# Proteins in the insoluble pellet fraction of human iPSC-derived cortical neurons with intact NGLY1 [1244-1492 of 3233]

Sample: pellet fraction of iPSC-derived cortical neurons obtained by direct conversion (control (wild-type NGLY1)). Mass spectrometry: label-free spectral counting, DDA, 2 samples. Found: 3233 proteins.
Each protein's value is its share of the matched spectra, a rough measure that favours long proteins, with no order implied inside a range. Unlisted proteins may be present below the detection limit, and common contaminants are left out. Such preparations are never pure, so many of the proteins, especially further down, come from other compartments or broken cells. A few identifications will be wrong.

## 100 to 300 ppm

| Gene | Protein | Usual location |
| --- | --- | --- |
| AARS2 | Alanine--tRNA ligase, mitochondrial | mitochondrion |
| ABCB7 | Iron-sulfur clusters transporter ABCB7, mitochondrial | mitochondrion |
| ABHD12 | Lysophosphatidylserine lipase ABHD12 | endoplasmic reticulum |
| ACOX1 | Peroxisomal acyl-coenzyme A oxidase 1 | peroxisome |
| ACSF3 | Malonate--CoA ligase ACSF3, mitochondrial | mitochondrion |
| AGAP3 | Arf-GAP with GTPase, ANK repeat and PH domain-containing protein 3 | cytoplasm |
| AGPAT1 | 1-acyl-sn-glycerol-3-phosphate acyltransferase alpha | endoplasmic reticulum |
| AIMP2 | Aminoacyl tRNA synthase complex-interacting multifunctional protein 2 | cytoplasm and cytosol |
| ANP32E | Acidic leucine-rich nuclear phosphoprotein 32 family member E | cytoplasm and nucleus |
| ANXA1 | Annexin A1 | nucleus and cytoplasm |
| APOO | MICOS complex subunit MIC26 | mitochondrion and secreted |
| ARL6IP5 | PRA1 family protein 3 | endoplasmic reticulum and cell membrane |
| ARRB2 | Beta-arrestin-2 | cytoplasm and nucleus |
| ASCC3 | Activating signal cointegrator 1 complex subunit 3 | nucleus and cytoplasm |
| ATP13A1 | Endoplasmic reticulum transmembrane helix translocase | endoplasmic reticulum |
| ATP1A1 | Sodium/potassium-transporting ATPase subunit alpha-1 | cell membrane and basolateral cell membrane |
| BCAP31 | B-cell receptor-associated protein 31 | endoplasmic reticulum |
| BCKDHB | 2-oxoisovalerate dehydrogenase subunit beta, mitochondrial | mitochondrion |
| BCLAF1 | Bcl-2-associated transcription factor 1 | cytoplasm and nucleus |
| BCR | Breakpoint cluster region protein | postsynaptic density and cell projection |
| BRIX1 | Ribosome biogenesis protein BRX1 homolog | nucleus and nucleolus |
| CAPN2 | Calpain-2 catalytic subunit | cytoplasm and cell membrane |
| CAPZA2 | F-actin-capping protein subunit alpha-2 |  |
| CARHSP1 | Calcium-regulated heat-stable protein 1 | cytoplasm and p-body |
| CARM1 | Histone-arginine methyltransferase CARM1 | nucleus and cytoplasm |
| CBX3 | Chromobox protein homolog 3 | nucleus |
| CDC37 | Hsp90 co-chaperone Cdc37 | cytoplasm |
| CEP170 | Centrosomal protein of 170 kDa | cytoplasm and cytoskeleton |
| CHCHD6 | MICOS complex subunit MIC25 | mitochondrion |
| CHMP4B | Charged multivesicular body protein 4b | cytoplasm and cytosol |
| CHMP7 | Charged multivesicular body protein 7 | cytoplasm and nucleus |
| CLIP2 | CAP-Gly domain-containing linker protein 2 | cytoplasm and cytoskeleton |
| CLPX | ATP-dependent clpX-like chaperone, mitochondrial | mitochondrion |
| COPS5 | COP9 signalosome complex subunit 5 | cytoplasm and cytosol |
| COPS6 | COP9 signalosome complex subunit 6 | nucleus and cytoplasm |
| CORO2B | Coronin-2B | cytoplasm and cytoskeleton |
| COX6C | Cytochrome c oxidase subunit 6C | mitochondrion |
| CSNK2B | Casein kinase II subunit beta | nucleus |
| CUL4B | Cullin-4B | cytoplasm and nucleus |
| CUL5 | Cullin-5 | nucleus |
| CYP2S1 | Cytochrome P450 2S1 | endoplasmic reticulum and microsome membrane |
| DAZAP1 | DAZ-associated protein 1 | cytoplasm and nucleus |
| DCAF7 | DDB1- and CUL4-associated factor 7 | cytoplasm and nucleus |
| DDX23 | Probable ATP-dependent RNA helicase DDX23 | nucleus and chromosome |
| DHX36 | ATP-dependent DNA/RNA helicase DHX36 | nucleus and cytoplasm |
| DIP2C | Disco-interacting protein 2 homolog C |  |
| DKC1 | H/ACA ribonucleoprotein complex subunit DKC1 | nucleus and nucleolus |
| DLGAP4 | Disks large-associated protein 4 | membrane |
| DPM1 | Dolichol-phosphate mannosyltransferase subunit 1 | endoplasmic reticulum |
| EEF1D | Elongation factor 1-delta | nucleus |
| EIF1AX | Eukaryotic translation initiation factor 1A, X-chromosomal | cytoplasm |
| EIF2B1 | Translation initiation factor eIF2B subunit alpha | cytoplasm and cytosol |
| EIF2B2 | Translation initiation factor eIF2B subunit beta | cytoplasm and cytosol |
| EIF3M | Eukaryotic translation initiation factor 3 subunit M | cytoplasm |
| EIF4G3 | Eukaryotic translation initiation factor 4 gamma 3 |  |
| ELOC | Elongin-C | nucleus |
| EMC2 | ER membrane protein complex subunit 2 | endoplasmic reticulum |
| ERGIC1 | Endoplasmic reticulum-Golgi intermediate compartment protein 1 | endoplasmic reticulum and Golgi |
| ETF1 | Eukaryotic peptide chain release factor subunit 1 | cytoplasm |
| EXOC2 | Exocyst complex component 2 | midbody and midbody ring |
| EXOC3 | Exocyst complex component 3 | cytoplasm and perinuclear region |
| EXOC5 | Exocyst complex component 5 | cytoplasm and midbody |
| EXOC6B | Exocyst complex component 6B |  |
| FBLL1 | RNA 2'-O-methyltransferase FBLL1 | nucleus and nucleolus |
| FGD4 | FYVE, RhoGEF and PH domain-containing protein 4 | cytoplasm and cytoskeleton |
| FKBP10 | Peptidyl-prolyl cis-trans isomerase FKBP10 | endoplasmic reticulum |
| FLOT2 | Flotillin-2 | cell membrane and membrane |
| FMNL2 | Formin-like protein 2 | cytoplasm |
| FSD1L | FSD1-like protein |  |
| FUBP1 | Far upstream element-binding protein 1 | nucleus |
| FXR2 | RNA-binding protein FXR2 | cytoplasm and cytoplasmic ribonucleoprotein granule |
| G3BP1 | Ras GTPase-activating protein-binding protein 1 | cytoplasm and cytosol |
| GAPVD1 | GTPase-activating protein and VPS9 domain-containing protein 1 | membrane and endosome |
| GEMIN5 | Gem-associated protein 5 | nucleus and nucleoplasm |
| GLRX5 | Glutaredoxin-related protein 5, mitochondrial | mitochondrion |
| GMPPB | Mannose-1-phosphate guanylyltransferase catalytic subunit beta | cytoplasm |
| GNA11 | Guanine nucleotide-binding protein subunit alpha-11 | cell membrane and cytoplasm |
| GNAI3 | Guanine nucleotide-binding protein G(i) subunit alpha-3 | cytoplasm and cell membrane |
| GNG2 | Guanine nucleotide-binding protein G(I)/G(S)/G(O) subunit gamma-2 | cell membrane |
| GSTK1 | Glutathione S-transferase kappa 1 | peroxisome |
| GTF3C1 | General transcription factor 3C polypeptide 1 | nucleus |
| GTPBP1 | GTP-binding protein 1 | cytoplasm |
| GTPBP4 | GTP-binding protein 4 | nucleus and nucleolus |
| H1-2 | Histone H1.2 | nucleus and chromosome |
| H2AX | Histone H2AX | nucleus and chromosome |
| HBS1L | HBS1-like protein | cytoplasm |
| HINT2 | Adenosine 5'-monophosphoramidase HINT2 | mitochondrion |
| HLA-A | HLA class I histocompatibility antigen, A alpha chain | cell membrane and endoplasmic reticulum |
| HMGA1 | High mobility group protein HMG-I/HMG-Y | nucleus and chromosome |
| HSPA13 | Heat shock 70 kDa protein 13 | microsome and endoplasmic reticulum |
| HSPA4L | Heat shock 70 kDa protein 4L | cytoplasm and nucleus |
| HSPE1 | 10 kDa heat shock protein, mitochondrial | mitochondrion |
| HTATSF1 | 17S U2 SnRNP complex component HTATSF1 | nucleus and chromosome |
| ILK | Scaffold protein ILK | cell junction and focal adhesion |
| IQSEC1 | IQ motif and SEC7 domain-containing protein 1 | cytoplasm and nucleus |
| KBTBD11 | Kelch repeat and BTB domain-containing protein 11 |  |
| KIF21B | Kinesin-like protein KIF21B | cytoplasm and cytoskeleton |
| KIF3A | Kinesin-like protein KIF3A | cytoplasm and cytoskeleton |
| KIFBP | KIF-binding protein | cytoplasm and cytoskeleton |
| KPNA2 | Importin subunit alpha-1 | cytoplasm and nucleus |
| KRT19 | Keratin, type I cytoskeletal 19 |  |
| LIN7A | Protein lin-7 homolog A | cell membrane and basolateral cell membrane |
| LMNA | Prelamin-A/C | nucleus and nucleoplasm |
| LUC7L2 | Putative RNA-binding protein Luc7-like 2 | nucleus and nucleoplasm |
| MAP2K4 | Dual specificity mitogen-activated protein kinase kinase 4 | cytoplasm and nucleus |
| MAP6 | Microtubule-associated protein 6 | cytoplasm and cytoskeleton |
| MAPK8 | Mitogen-activated protein kinase 8 | cytoplasm and nucleus |
| MAPK8IP3 | C-Jun-amino-terminal kinase-interacting protein 3 | cytoplasm and Golgi |
| MAT2A | S-adenosylmethionine synthase isoform type-2 |  |
| MCU | Calcium uniporter protein, mitochondrial | mitochondrion |
| MDK | Midkine | secreted |
| MEAK7 | MTOR-associated protein MEAK7 | membrane and cytoplasm |
| MESD | LRP chaperone MESD | endoplasmic reticulum |
| MRPL11 | Large ribosomal subunit protein uL11m | mitochondrion |
| MRPL13 | Large ribosomal subunit protein uL13m | mitochondrion |
| MRPL15 | Large ribosomal subunit protein uL15m | mitochondrion |
| MRPL37 | Large ribosomal subunit protein mL37 | mitochondrion |
| MRPL38 | Large ribosomal subunit protein mL38 | mitochondrion |
| MRPL4 | Large ribosomal subunit protein uL4m | mitochondrion |
| MRPL46 | Large ribosomal subunit protein mL46 | mitochondrion |
| MRPL47 | Large ribosomal subunit protein uL29m | mitochondrion |
| MRPS2 | Small ribosomal subunit protein uS2m | mitochondrion |
| MRPS25 | Small ribosomal subunit protein mS25 | mitochondrion |
| MRPS5 | Small ribosomal subunit protein uS5m | mitochondrion |
| MRPS7 | Small ribosomal subunit protein uS7m | mitochondrion |
| MTAP | S-methyl-5'-thioadenosine phosphorylase | cytoplasm and nucleus |
| MTX1 | Metaxin-1 | membrane and mitochondrion |
| NAA10 | N-alpha-acetyltransferase 10 | cytoplasm and nucleus |
| NAV1 | Neuron navigator 1 | cytoplasm and cytoskeleton |
| NDUFA12 | NADH dehydrogenase [ubiquinone] 1 alpha subcomplex subunit 12 | mitochondrion |
| NDUFA5 | NADH dehydrogenase [ubiquinone] 1 alpha subcomplex subunit 5 | mitochondrion |
| NDUFA8 | NADH dehydrogenase [ubiquinone] 1 alpha subcomplex subunit 8 | mitochondrion |
| NDUFS8 | NADH dehydrogenase [ubiquinone] iron-sulfur protein 8, mitochondrial | mitochondrion |
| NEUROG2 | Neurogenin-2 | nucleus |
| NGFR | Tumor necrosis factor receptor superfamily member 16 | cell membrane and cytoplasm |
| NIT1 | Deaminated glutathione amidase | mitochondrion and cytoplasm |
| NMT1 | Glycylpeptide N-tetradecanoyltransferase 1 | cytoplasm and cytosol |
| NOL9 | Polynucleotide 5'-hydroxyl-kinase NOL9 | nucleus and nucleolus |
| NT5DC2 | 5'-nucleotidase domain-containing protein 2 | cytoplasm |
| NUDC | Nuclear migration protein nudC | cytoplasm and cytoskeleton |
| NUDT10 | Diphosphoinositol polyphosphate phosphohydrolase 3-alpha | cytoplasm |
| NUMA1 | Nuclear mitotic apparatus protein 1 | nucleus and nucleoplasm |
| NUP98 | Nuclear pore complex protein Nup98-Nup96 | nucleus and nuclear pore complex |
| NUTF2 | Nuclear transport factor 2 | cytoplasm and cytosol |
| NXN | Nucleoredoxin | cytoplasm and cytosol |
| OCIAD2 | OCIA domain-containing protein 2 | endosome and mitochondrion |
| OSBP | Oxysterol-binding protein 1 | cytoplasm and cytosol |
| P2RX3 | P2X purinoceptor 3 | cell membrane |
| PCBP4 | Poly(rC)-binding protein 4 | cytoplasm |
| PCYOX1L | Prenylcysteine oxidase 1-like | secreted |
| PDE12 | 2',5'-phosphodiesterase 12 | mitochondrion |
| PDPR | Pyruvate dehydrogenase phosphatase regulatory subunit, mitochondrial | mitochondrion |
| PELO | Protein pelota homolog | cytoplasm |
| PES1 | Pescadillo homolog | nucleus and nucleolus |
| PGM3 | Phosphoacetylglucosamine mutase |  |
| PHPT1 | 14 kDa phosphohistidine phosphatase | cytoplasm |
| PI4KA | Phosphatidylinositol 4-kinase alpha | cytoplasm and cell membrane |
| PIN1 | Peptidyl-prolyl cis-trans isomerase NIMA-interacting 1 | nucleus and cytoplasm |
| PMEL | Melanocyte protein PMEL | endoplasmic reticulum and Golgi |
| PNN | Pinin | nucleus and cell junction |
| POGLUT1 | Protein O-glucosyltransferase 1 | endoplasmic reticulum |
| POGZ | Pogo transposable element with ZNF domain | nucleus and chromosome |
| PPFIA3 | Liprin-alpha-3 | cytoplasm and cytoplasmic vesicle |
| PPIP5K2 | Inositol hexakisphosphate and diphosphoinositol-pentakisphosphate kinase 2 | cytoplasm and cytosol |
| PPOX | Protoporphyrinogen oxidase | mitochondrion |
| PPP2R5E | Serine/threonine-protein phosphatase 2A 56 kDa regulatory subunit epsilon isoform | cytoplasm |
| PPP3CA | Protein phosphatase 3 catalytic subunit alpha | cytoplasm and cell membrane |
| PRCP | Lysosomal Pro-X carboxypeptidase | lysosome |
| PRKACB | cAMP-dependent protein kinase catalytic subunit beta | cytoplasm and cell membrane |
| PRKCB | Protein kinase C beta type | cytoplasm and nucleus |
| PRKCI | Protein kinase C iota type | cytoplasm and membrane |
| PRPF31 | U4/U6 small nuclear ribonucleoprotein Prp31 | nucleus and cajal body |
| PRPF40A | Pre-mRNA-processing factor 40 homolog A | nucleus |
| PRPSAP1 | Phosphoribosyl pyrophosphate synthase-associated protein 1 |  |
| PSMA7 | Proteasome subunit alpha type-7 | cytoplasm and nucleus |
| PSMD10 | 26S proteasome non-ATPase regulatory subunit 10 | cytoplasm and nucleus |
| PSMD4 | 26S proteasome non-ATPase regulatory subunit 4 |  |
| PSME2 | Proteasome activator complex subunit 2 |  |
| PTGES2 | Prostaglandin E synthase 2 | Golgi and cytoplasm |
| PTPN9 | Tyrosine-protein phosphatase non-receptor type 9 | cytoplasm |
| RANGAP1 | Ran GTPase-activating protein 1 | cytoplasm and nucleus |
| RBFOX2/RBFOX1 | RNA binding protein fox-1 homolog 2 | nucleus and cytoplasm |
| RBM12 | RNA-binding protein 12 | nucleus |
| RBM25 | RNA-binding protein 25 | nucleus and cytoplasm |
| RELCH | RAB11-binding protein RELCH | recycling endosome and Golgi |
| RHOT2 | Mitochondrial Rho GTPase 2 | mitochondrion |
| RIC8A | Chaperone Ric-8A | cytoplasm and cell cortex |
| RPF2 | Ribosome production factor 2 homolog | nucleus and nucleolus |
| RPL36A | Large ribosomal subunit protein eL42 | cytoplasm |
| RPL38 | Large ribosomal subunit protein eL38 | cytoplasm |
| RPLP2 | Large ribosomal subunit protein P2 |  |
| RPS24 | Small ribosomal subunit protein eS24 | cytoplasm and nucleus |
| RPS25 | Small ribosomal subunit protein eS25 | cytoplasm |
| RPS26 | Small ribosomal subunit protein eS26 | cytoplasm and cytosol |
| RPS6KA1 | Ribosomal protein S6 kinase alpha-1 | nucleus and cytoplasm |
| SAE1 | SUMO-activating enzyme subunit 1 | nucleus |
| SCRIB | Protein scribble homolog | cell membrane and cell junction |
| SDSL | Serine dehydratase-like |  |
| SLC25A10 | Mitochondrial dicarboxylate carrier | mitochondrion |
| SLIRP | SRA stem-loop-interacting RNA-binding protein, mitochondrial | mitochondrion and nucleus |
| SMC2 | Structural maintenance of chromosomes protein 2 | nucleus and cytoplasm |
| SMYD3 | Histone-lysine N-methyltransferase SMYD3 | cytoplasm and nucleus |
| SNX12 | Sorting nexin-12 | membrane |
| SNX30 | Sorting nexin-30 | early endosome membrane |
| SRI | Sorcin | cytoplasm and sarcoplasmic reticulum membrane |
| SRP14 | Signal recognition particle 14 kDa protein | cytoplasm |
| SRPRB | Signal recognition particle receptor subunit beta | endoplasmic reticulum |
| SRR | Serine racemase |  |
| SRRM1 | Serine/arginine repetitive matrix protein 1 | nucleus |
| SRSF2 | Serine/arginine-rich splicing factor 2 | nucleus and nucleoplasm |
| SRSF3 | Serine/arginine-rich splicing factor 3 | nucleus and cytoplasm |
| SUPT5H | Transcription elongation factor SPT5 | nucleus |
| SUPV3L1 | ATP-dependent RNA helicase SUPV3L1, mitochondrial | nucleus and mitochondrion |
| THSD7B | Thrombospondin type-1 domain-containing protein 7B | membrane |
| TIMM50 | Mitochondrial import inner membrane translocase subunit TIM50 | mitochondrion and nucleus |
| TM9SF3 | Transmembrane 9 superfamily member 3 | membrane |
| TMED7 | Transmembrane emp24 domain-containing protein 7 | endoplasmic reticulum and Golgi |
| TP53I11 | Tumor protein p53-inducible protein 11 | membrane |
| TPM4 | Tropomyosin alpha-4 chain | cytoplasm and cytoskeleton |
| TRIM36 | E3 ubiquitin-protein ligase TRIM36 | cytoplasm and cytoplasmic vesicle |
| TRNT1 | CCA tRNA nucleotidyltransferase 1, mitochondrial | mitochondrion and cytoplasm |
| TUBA1B | Tubulin alpha-1B chain | cytoplasm and cytoskeleton |
| TUBA4A | Tubulin alpha-4A chain | cytoplasm and cytoskeleton |
| TUBG1 | Tubulin gamma-1 chain | cytoplasm and cytoskeleton |
| U2AF1 | Splicing factor U2AF 35 kDa subunit | nucleus |
| U2SURP | U2 snRNP-associated SURP motif-containing protein | nucleus |
| UBE2L3 | Ubiquitin-conjugating enzyme E2 L3 | nucleus and cytoplasm |
| UBE2L6 | Ubiquitin/ISG15-conjugating enzyme E2 L6 |  |
| UBE2M | NEDD8-conjugating enzyme Ubc12 |  |
| UBE3A | Ubiquitin-protein ligase E3A | cytoplasm and nucleus |
| UBXN1 | UBX domain-containing protein 1 | cytoplasm |
| UFL1 | E3 UFM1-protein ligase 1 | endoplasmic reticulum and cytoplasm |
| UMPS | Uridine 5'-monophosphate synthase |  |
| USP10 | Ubiquitin carboxyl-terminal hydrolase 10 | cytoplasm and nucleus |
| VAPB | Vesicle-associated membrane protein-associated protein B/C | endoplasmic reticulum |
| VASP | Vasodilator-stimulated phosphoprotein | cytoplasm and cytoskeleton |
| VEZT | Vezatin | cell membrane and cell projection |
| VPS11 | Vacuolar protein sorting-associated protein 11 homolog | endosome and late endosome membrane |
| VPS18 | Vacuolar protein sorting-associated protein 18 homolog | late endosome membrane and lysosome |
| VPS25 | Vacuolar protein-sorting-associated protein 25 | cytoplasm and endosome membrane |
| VPS26A | Vacuolar protein sorting-associated protein 26A | cytoplasm and endosome membrane |
| VPS33B | Vacuolar protein sorting-associated protein 33B | late endosome membrane and lysosome |
| VTA1 | Vacuolar protein sorting-associated protein VTA1 homolog | cytoplasm and endosome membrane |
| WDFY3 | WD repeat and FYVE domain-containing protein 3 | nucleus and cytoplasm |
| WDR18 | WD repeat-containing protein 18 | nucleus and nucleolus |
| WDR44 | WD repeat-containing protein 44 | cytoplasm and cytosol |
| WDR47 | WD repeat-containing protein 47 | cytoplasm and cytoskeleton |
| WDR82 | WD repeat-containing protein 82 | nucleus and chromosome |
| ZC2HC1A | Zinc finger C2HC domain-containing protein 1A |  |